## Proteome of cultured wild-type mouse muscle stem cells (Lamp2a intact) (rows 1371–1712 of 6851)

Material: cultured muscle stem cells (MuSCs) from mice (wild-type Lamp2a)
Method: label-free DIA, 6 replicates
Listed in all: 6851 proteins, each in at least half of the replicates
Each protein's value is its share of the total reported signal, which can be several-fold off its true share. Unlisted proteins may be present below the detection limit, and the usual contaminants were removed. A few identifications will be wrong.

| Gene | Protein id | Amount (ppm) |
| --- | --- | --- |
| Prune1 | Q8BIW1 | 99 |
| Bltp3b | A2RSJ4 | 99 |
| Brix1 | Q9DCA5 | 99 |
| Smarcb1 | Q9Z0H3 | 99 |
| Gfm1 | Q8K0D5 | 98 |
| Cdh15 | P33146 | 98 |
| Bud31 | Q6PGH1 | 98 |
| Baiap2 | Q8BKX1 | 98 |
| Rptor | Q8K4Q0 | 98 |
| Ndufs2 | Q91WD5 | 98 |
| Imp3 | Q921Y2 | 98 |
| Ssr4 | Q62186 | 98 |
| Pcmt1 | P23506 | 98 |
| Ociad1 | Q9CRD0 | 98 |
| Cstf1 | Q99LC2 | 98 |
| Ap1b1 | O35643 | 97 |
| Rrm2 | P11157 | 97 |
| Tmx1 | Q8VBT0 | 97 |
| Thoc3 | Q8VE80 | 97 |
| Strn3 | Q9ERG2 | 97 |
| Col1a1 | P11087 | 97 |
| Ufm1 | P61961 | 97 |
| Rbm24 | D3Z4I3 | 97 |
| Zpr1 | Q62384 | 97 |
| Wdr5 | P61965 | 97 |
| Ppig | A2AR02 | 97 |
| Fip1l1 | Q9D824 | 97 |
| Arpc3 | Q9JM76 | 96 |
| Chmp4b | Q9D8B3 | 96 |
| Lrrc47 | Q505F5 | 96 |
| Gyg1 | Q9R062 | 96 |
| Orc2 | Q60862 | 96 |
| Dcakd | Q8BHC4 | 96 |
| Lap3 | Q9CPY7 | 96 |
| Ndufa8 | Q9DCJ5 | 96 |
| Gps1 | Q99LD4 | 96 |
| Ptgr1 | Q91YR9 | 96 |
| Fhl3 | Q9R059 | 96 |
| Pes1 | Q9EQ61 | 96 |
| Gsdme | Q9Z2D3 | 95 |
| Q6PIU9 | Q6PIU9 | 95 |
| Sfr1 | Q8BP27 | 95 |
| Pi4k2a | Q2TBE6 | 95 |
| Tomm20 | Q9DCC8 | 95 |
| Snw1 | Q9CSN1 | 95 |
| Arpin | Q9D0A3 | 95 |
| Csnk1a1 | Q8BK63 | 95 |
| Pum3 | Q8BKS9 | 95 |
| Poldip2 | Q91VA6 | 95 |
| Tubb1 | A2AQ07 | 95 |
| Pdcd4 | Q61823 | 95 |
| Abr | Q5SSL4 | 94 |
| Gorasp2 | Q99JX3 | 94 |
| Actn3 | O88990 | 94 |
| Maged1 | Q9QYH6 | 94 |
| Ncapd2 | Q8K2Z4 | 94 |
| Dnm2 | P39054 | 94 |
| Klhl40 | Q9D783 | 94 |
| Shoc2 | O88520 | 94 |
| Grpel1 | Q99LP6 | 94 |
| Stub1 | Q9WUD1 | 94 |
| Nudcd2 | Q9CQ48 | 94 |
| Lbr | Q3U9G9 | 94 |
| Sms | P97355 | 93 |
| Anxa7 | Q07076 | 93 |
| Dnm3 | Q8BZ98 | 93 |
| Acadvl | P50544 | 93 |
| Rpl22l1 | Q9D7S7 | 93 |
| Chchd2 | Q9D1L0 | 93 |
| Uqcrfs1 | Q9CR68 | 93 |
| Smarcc1 | P97496 | 93 |
| Prepl | Q8C167 | 92 |
| Ctnnb1 | Q02248 | 92 |
| Macroh2a2 | Q8CCK0 | 92 |
| Apip | Q9WVQ5 | 92 |
| Rab11b | P46638 | 92 |
| Stag2 | O35638 | 92 |
| Sun2 | Q8BJS4 | 92 |
| Cmas | Q99KK2 | 92 |
| Pgm2 | Q7TSV4 | 92 |
| Pcbp4 | P57724 | 92 |
| Txndc12 | Q9CQU0 | 92 |
| Ap3b1 | Q9Z1T1 | 92 |
| Srp68 | Q8BMA6 | 92 |
| Tor1aip2 | Q8BYU6 | 92 |
| Rbm17 | Q8JZX4 | 92 |
| Pgm5 | Q8BZF8 | 91 |
| Lonp1 | Q8CGK3 | 91 |
| Crip1 | P63254 | 91 |
| Fkbp5 | Q64378 | 91 |
| Dnmt1 | P13864 | 91 |
| Nudt21 | Q9CQF3 | 91 |
| Cstf2 | Q8BIQ5 | 91 |
| Dnajb4 | Q9D832 | 91 |
| Mybph | P70402 | 91 |
| Wdr77 | Q99J09 | 91 |
| Tcerg1 | Q8CGF7 | 91 |
| Jph2 | Q9ET78 | 91 |
| Hip1 | Q8VD75 | 91 |
| Trmt61a | Q80XC2 | 90 |
| Ranbp9 | P69566 | 90 |
| Ccdc88a | Q5SNZ0 | 90 |
| Psmd6 | Q99JI4 | 90 |
| Tjp1 | P39447 | 90 |
| Rab6a | P35279 | 90 |
| Nat10 | Q8K224 | 90 |
| Huwe1 | Q7TMY8 | 90 |
| Abt1 | Q9QYL7 | 90 |
| Nxn | P97346 | 90 |
| Trmt112 | Q9DCG9 | 90 |
| Crk | Q64010 | 90 |
| Pip4p2 | Q9CZX7 | 90 |
| Psmd9 | Q9CR00 | 90 |
| Itga7 | Q61738 | 90 |
| Sorbs2 | Q3UTJ2 | 90 |
| Ipo9 | Q91YE6 | 90 |
| Ap3d1 | O54774 | 90 |
| Cd99 | Q8VCN6 | 90 |
| Adk | P55264 | 90 |
| Cox5b | P19536 | 90 |
| Rrs1 | Q9CYH6 | 90 |
| Arpc5l | Q9D898 | 90 |
| Acadm | P45952 | 90 |
| Clasp1 | Q80TV8 | 90 |
| Larp4 | Q8BWW4 | 90 |
| Cadm1 | Q8R5M8 | 90 |
| Skic8 | Q9ERF3 | 90 |
| Carhsp1 | Q9CR86 | 89 |
| Ncln | Q8VCM8 | 89 |
| Grwd1 | Q810D6 | 89 |
| Usp47 | Q8BY87 | 89 |
| Blvra | Q9CY64 | 89 |
| Pitpna | P53810 | 89 |
| Son | Q9QX47 | 89 |
| Sod2 | P09671 | 89 |
| Ahdc1 | Q6PAL7 | 89 |
| Dnajc2 | P54103 | 89 |
| Vbp1 | P61759 | 89 |
| Taok1 | Q5F2E8 | 89 |
| Psme3 | P61290 | 89 |
| Pepd | Q11136 | 89 |
| Nae1 | Q8VBW6 | 88 |
| Eml2 | Q7TNG5 | 88 |
| Srp9 | P49962 | 88 |
| Marcksl1 | P28667 | 88 |
| Lig1 | P37913 | 88 |
| Pcm1 | Q9R0L6 | 88 |
| Tnpo3 | Q6P2B1 | 88 |
| Emc1 | Q8C7X2 | 88 |
| Sympk | Q80X82 | 88 |
| Gpx4 | O70325 | 87 |
| Sart3 | Q9JLI8 | 87 |
| Sdc4 | O35988 | 87 |
| RTRAF | Q9CQE8 | 87 |
| Iars2 | Q8BIJ6 | 87 |
| Atxn2 | O70305 | 87 |
| Eif4enif1 | Q9EST3 | 87 |
| Vcpip1 | Q8CDG3 | 87 |
| Ank3 | G5E8K5 | 87 |
| Ublcp1 | Q8BGR9 | 87 |
| Thada | A8C756 | 87 |
| Musk | Q61006 | 87 |
| Xrn2 | Q9DBR1 | 86 |
| Ttc1 | Q91Z38 | 86 |
| Glrx | Q9QUH0 | 86 |
| Nfu1 | Q9QZ23 | 86 |
| Plod2 | Q9R0B9 | 86 |
| Ddah2 | Q99LD8 | 86 |
| Dpy30 | Q99LT0 | 86 |
| Arhgap17 | Q3UIA2 | 86 |
| Tanc1 | Q0VGY8 | 86 |
| Slk | O54988 | 86 |
| Pdlim3 | O70209 | 86 |
| Ndufb10 | Q9DCS9 | 86 |
| Psmf1 | Q8BHL8 | 86 |
| Abcb6 | Q9DC29 | 86 |
| Flii | Q9JJ28 | 86 |
| Pelp1 | Q9DBD5 | 86 |
| Tmed2 | Q9R0Q3 | 85 |
| Glg1 | Q61543 | 85 |
| Pacs1 | Q8K212 | 85 |
| Xpo5 | Q924C1 | 85 |
| Parvb | Q9ES46 | 85 |
| Lrrfip1 | Q3UZ39 | 85 |
| Metap1 | Q8BP48 | 85 |
| Trmt5 | Q9D0C4 | 85 |
| Wbp11 | Q923D5 | 85 |
| Dync1li2 | Q6PDL0 | 85 |
| RtcA | Q9D7H3 | 85 |
| Aarsd1 | Q3THG9 | 85 |
| Ly75 | Q60767 | 85 |
| Gaa | P70699 | 85 |
| Ylpm1 | Q9R0I7 | 85 |
| Aak1 | Q3UHJ0 | 85 |
| Tbca | P48428 | 84 |
| Cog1 | Q9Z160 | 84 |
| Ago2 | Q8CJG0 | 84 |
| Nemf | Q8CCP0 | 84 |
| Plcg1 | Q62077 | 84 |
| Mta1 | Q8K4B0 | 84 |
| Ndufs8 | Q8K3J1 | 84 |
| Myo1d | Q5SYD0 | 84 |
| Sec22b | O08547 | 84 |
| Cbfb | Q08024 | 84 |
| Wdr91 | Q7TMQ7 | 84 |
| Uggt1 | Q6P5E4 | 84 |
| Pdlim7 | Q3TJD7 | 84 |
| Srgap3 | Q812A2 | 84 |
| Stx5 | Q8K1E0 | 84 |
| Rtn3 | Q9ES97 | 84 |
| Sparc | P07214 | 84 |
| Chchd3 | Q9CRB9 | 84 |
| Tsr1 | Q5SWD9 | 83 |
| Ythdf2 | Q91YT7 | 83 |
| Gtf2i | Q9ESZ8 | 83 |
| Cdk2 | P97377 | 83 |
| Polr2c | P97760 | 83 |
| Clptm1 | Q8VBZ3 | 83 |
| Tubg1 | P83887 | 83 |
| Rbms1 | Q91W59 | 83 |
| Tcof1 | O08784 | 83 |
| Nup54 | Q8BTS4 | 83 |
| Pura | P42669 | 83 |
| Osbp | Q3B7Z2 | 83 |
| Csrp1 | P97315 | 82 |
| Cep55 | Q8BT07 | 82 |
| Adss1 | P28650 | 82 |
| Ndufa10 | Q99LC3 | 82 |
| Kcmf1 | Q80UY2 | 82 |
| Atl3 | Q91YH5 | 82 |
| Tbrg4 | Q91YM4 | 82 |
| Gss | P51855 | 82 |
| Sccpdh | Q8R127 | 82 |
| Stau1 | Q9Z108 | 82 |
| Stt3b | Q3TDQ1 | 82 |
| ENSEMBL:ENSBTAP00000037665 | ENSEMBL:ENSBTAP00000037665 | 82 |
| Pdk3 | Q922H2 | 82 |
| Pdlim5 | Q8CI51 | 82 |
| Denr | Q9CQJ6 | 81 |
| Faf1 | P54731 | 81 |
| Smchd1 | Q6P5D8 | 81 |
| Arl8a/Arl8b | Q8VEH3 | 81 |
| Cops6 | O88545 | 81 |
| Prkdc | P97313 | 81 |
| Ngdn | Q9DB96 | 81 |
| Arpp19 | P56212 | 81 |
| Lrrc58 | Q3UGP9 | 81 |
| Pgp | Q8CHP8 | 81 |
| Dlgap5 | Q8K4R9 | 81 |
| Pgrmc1 | O55022 | 81 |
| Ptpa | P58389 | 80 |
| Ubap2 | Q91VX2 | 80 |
| Ndufv2 | Q9D6J6 | 80 |
| Mrps34 | Q9JIK9 | 80 |
| Exosc8 | Q9D753 | 80 |
| Rbm28 | Q8CGC6 | 80 |
| Smyd1 | P97443 | 80 |
| Cpsf3 | Q9QXK7 | 80 |
| Ppp1r18 | Q8BQ30 | 80 |
| Cd81 | P35762 | 80 |
| Phf8/Phf2 | Q80TJ7 | 80 |
| Gigyf2 | Q6Y7W8 | 80 |
| Rela | Q04207 | 80 |
| Itpa | Q9D892 | 80 |
| Bop1 | P97452 | 80 |
| Supt5h | O55201 | 80 |
| Rcl1 | Q9JJT0 | 80 |
| Aox1 | O54754 | 80 |
| Msto1 | Q2YDW2 | 80 |
| Xpot | Q9CRT8 | 79 |
| Slc35b2 | Q91ZN5 | 79 |
| Sqstm1 | Q64337 | 79 |
| Mpdz | Q8VBX6 | 79 |
| Epha2 | Q03145 | 79 |
| Pmm2 | Q9Z2M7 | 79 |
| Tbcb | Q9D1E6 | 79 |
| Ppp2r5e | Q61151 | 79 |
| Clint1 | Q99KN9 | 79 |
| Mlec | Q6ZQI3 | 79 |
| Rai14 | Q9EP71 | 79 |
| Surf6 | P70279 | 79 |
| Ciapin1 | Q8WTY4 | 79 |
| Smyd5 | Q3TYX3 | 79 |
| Mprip | P97434 | 79 |
| Tmx4 | Q8C0L0 | 79 |
| Pxn | Q8VI36 | 79 |
| Ahctf1 | Q8CJF7 | 79 |
| Rpa3 | Q9CQ71 | 78 |
| Rock2 | P70336 | 78 |
| Polr2b | Q8CFI7 | 78 |
| Tnnt3 | Q9QZ47 | 78 |
| Trim25 | Q61510 | 78 |
| Afdn | Q9QZQ1 | 78 |
| Sri | Q6P069 | 78 |
| Naa25 | Q8BWZ3 | 78 |
| Morc2a | Q69ZX6 | 78 |
| Snrpb2 | Q9CQI7 | 78 |
| Msh6 | P54276 | 78 |
| Ccdc47 | Q9D024 | 78 |
| Osbpl3 | Q9DBS9 | 78 |
| Sf3a2 | Q62203 | 78 |
| Synpo2l | Q8BWB1 | 78 |
| Sart1 | Q9Z315 | 78 |
| Ubr2 | Q6WKZ8 | 78 |
| Pmpcb | Q9CXT8 | 78 |
| Ubxn2b | Q0KL01 | 77 |
| Snx2 | Q9CWK8 | 77 |
| Sumo1 | P63166 | 77 |
| Gtf2a1 | Q99PM3 | 77 |
| Cuta | Q9CQ89 | 77 |
| Atp1b1 | P14094 | 77 |
| Mrpl40 | Q9Z2Q5 | 77 |
| Ppp4r2 | Q0VGB7 | 77 |
| Rrp1 | P56183 | 77 |
| Prpf4 | Q9DAW6 | 77 |
| Rcbtb2 | Q99LJ7 | 77 |
| Epdr1 | Q99M71 | 77 |
| Nup214 | Q80U93 | 77 |
| Mrps9 | Q9D7N3 | 77 |
| Dbi | P31786 | 77 |
| Impa1 | O55023 | 77 |
| Lta4h | P24527 | 77 |
| Zng1 | Q8VEH6 | 76 |
| Lsp1 | P19973 | 76 |
| Adsl | P54822 | 76 |
| Tmx3 | Q8BXZ1 | 76 |
| Llgl1 | Q80Y17 | 76 |
| Shmt1 | P50431 | 76 |
| Ptgr2 | Q8VDQ1 | 76 |
| Cpne3 | Q8BT60 | 76 |
| Zfr | O88532 | 76 |
| Eif3m | Q99JX4 | 76 |
| Copg2 | Q9QXK3 | 76 |
| Hspa1b/Hspa1a | P17879 | 76 |
| Chmp5 | Q9D7S9 | 76 |
| Mrps5 | Q99N87 | 76 |
| Timm50 | Q9D880 | 76 |
| Smc2 | Q8CG48 | 76 |
| Galk1 | Q9R0N0 | 76 |
| Sucla2 | Q9Z2I9 | 75 |
| Larp7 | Q05CL8 | 75 |
| Faf2 | Q3TDN2 | 75 |